**Equus caballus OSBP Oxysterol binding protein**

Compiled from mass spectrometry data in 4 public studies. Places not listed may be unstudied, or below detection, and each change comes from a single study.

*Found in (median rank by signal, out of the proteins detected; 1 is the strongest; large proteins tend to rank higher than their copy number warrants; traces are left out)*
• articular cartilage  #1000 of 3000 (1 study)
• left atrium  #1500 of 4500 (1 study)
• right atrium  #1500 of 4800 (1 study)
• superficial digital flexor tendon  #1700 of 4600 (1 study)
• left ventricle  #1700 of 4500 (1 study)
• right ventricle  #1800 of 4600 (1 study)
• common digital extensor tendon  #1600 of 3800 (1 study)
• deep digital flexor tendon  #1700 of 3900 (1 study)
• myofibroblasts  #1800 of 3200 (1 study)